== SLC25A6 – ADP/ATP translocase 3, Bos taurus ==

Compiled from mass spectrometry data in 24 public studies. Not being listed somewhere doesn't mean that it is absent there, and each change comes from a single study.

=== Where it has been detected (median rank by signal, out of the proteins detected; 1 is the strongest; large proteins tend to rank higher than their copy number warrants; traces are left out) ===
  granulosa cells; #19 of 4100 (1 study)
  myoblasts; #24 of 4800 (1 study)
  kidney; #30 of 5200 (1 study)
  MDBK cells (Bos taurus with Caprine alphaherpesvirus 1); #43 of 3100 (1 study)
  MDBK cells; #57 of 3100 (1 study)
  blastocyst; #49 of 2200 (2 studies, 22 to 76)
  cerebral cortex; #49 of 1200 (1 study)
  cumulus cells; #96 of 2100 (1 study)
  embryo; #110 of 1700 (1 study)
  8-12 cell embryo; #110 of 1600 (1 study)
  4-6 cell embryo; #120 of 1600 (1 study)
  corpus luteum; #160 of 1700 (1 study)
  rumen epithelium; #260 of 3000 (1 study)
  milk somatic cells; #200 of 1500 (1 study)
  sperm; #270 of 1700 (3 studies, 270 to 280)
  longissimus thoracis muscle; #220 of 600 (1 study)
  anterior pituitary; #850 of 3800 (1 study)
  endometrial epithelial cells; #820 of 1700 (1 study)
  arcuate nucleus; #1400 of 4300 (1 study)

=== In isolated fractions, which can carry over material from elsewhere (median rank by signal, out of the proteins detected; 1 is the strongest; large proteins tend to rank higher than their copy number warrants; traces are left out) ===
  retinal rod outer segment discs, membranes; #11 of 380 (1 study)
  rod outer segments, membranes; #36 of 2900 (1 study)
  lens cortex, insoluble fraction; #150 of 1200 (1 study)
  heart, mitochondria; #370 of 3500 (1 study)

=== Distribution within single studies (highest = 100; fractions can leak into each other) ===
  oviduct decellularized extracellular matrix 100, ovarian cortex decellularized extracellular matrix 61, endometrium decellularized extracellular matrix 53, ovarian medulla decellularized extracellular matrix 40

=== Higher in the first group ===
  pregnancy month 1-2 vs estrous cycle day 8-12 [corpus luteum of German Fleckvieh dairy cows]: 1.6x (n=8)

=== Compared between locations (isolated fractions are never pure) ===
  endometrium vs oviduct [Bos taurus decellularized extracellular matrix]: 1.9x lower (n=10)